# XP_020940134.1 – tubulin-specific chaperone A, Sus scrofa

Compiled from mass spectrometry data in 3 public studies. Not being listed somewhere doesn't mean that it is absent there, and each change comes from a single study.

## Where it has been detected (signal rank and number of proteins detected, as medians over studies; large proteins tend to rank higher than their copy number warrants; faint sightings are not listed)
* muscle satellite cells — no. 630 of 2700 (1 study)
* heart — no. 890 of 1700 (1 study)
* skeletal muscle — no. 1200 of 2100 (1 study)